Enterococcus faecalis Small ribosomal subunit protein bS16 (rpsP) [Q834F9]

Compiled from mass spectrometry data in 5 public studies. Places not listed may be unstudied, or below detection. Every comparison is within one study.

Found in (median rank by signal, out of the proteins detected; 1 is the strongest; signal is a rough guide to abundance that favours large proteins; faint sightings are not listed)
  cultured cells  no. 120 of 1700 (3 studies, 91 to 180)
  biofilm (Proteus mirabilis with Escherichia coli with Enterococcus faecalis)  no. 270 of 5700 (1 study)
  biofilm (Proteus mirabilis with Enterococcus faecalis)  no. 280 of 5000 (1 study)

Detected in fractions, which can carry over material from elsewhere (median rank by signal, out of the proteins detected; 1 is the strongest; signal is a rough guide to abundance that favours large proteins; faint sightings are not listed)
  cultured cells, soluble fraction  no. 8 of 1500 (1 study)